# Phosphatidylinositol-3,5-bisphosphate 3-phosphatase (MTMR2), Macaca fascicularis

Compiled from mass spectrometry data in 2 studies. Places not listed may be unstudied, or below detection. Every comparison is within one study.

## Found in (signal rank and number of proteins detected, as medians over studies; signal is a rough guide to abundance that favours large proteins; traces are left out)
- spinal cord; rank 1800 of 5200 (1 study)
- cerebral cortex; rank 2000 of 5300 (1 study)

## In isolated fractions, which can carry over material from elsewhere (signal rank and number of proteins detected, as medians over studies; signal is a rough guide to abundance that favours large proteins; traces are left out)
- cerebral cortex, synaptosomes; rank 2300 of 7900 (1 study)